arrd-14 ARRestin Domain protein, Caenorhabditis elegans

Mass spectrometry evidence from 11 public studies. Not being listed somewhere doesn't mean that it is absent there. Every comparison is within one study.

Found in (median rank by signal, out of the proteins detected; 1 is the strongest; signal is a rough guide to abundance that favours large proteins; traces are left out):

  whole animal — no. 1900 of 5500 (2 studies, 1500 to 2300)
  larva — no. 1900 of 3300 (1 study)
  young adult — no. 2400 of 5200 (2 studies, 1900 to 3000)
  whole organism — no. 2700 of 5300 (1 study)
  whole body — no. 2800 of 5100 (4 studies, 2200 to 3500)

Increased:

  insoluble fraction of lysate from non-synchronized hsp-17 deletion Caenorhabditis elegans heated at 37 °C; added Sip1 vs no added chaperone: 2.9-fold (n=4)
  whole adult Caenorhabditis elegans worms fed E. coli HT115; ncl-1 RNAi vs control RNAi at adult day 12: 1.7-fold (n=5)